Title: MG 18:4

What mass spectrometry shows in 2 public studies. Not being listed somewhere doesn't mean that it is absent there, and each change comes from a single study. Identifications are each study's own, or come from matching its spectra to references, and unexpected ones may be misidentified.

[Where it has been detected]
blood plasma (Homo sapiens) — 1 study
kidney (Mus musculus) — 1 study
blood plasma (Rattus norvegicus) — 1 study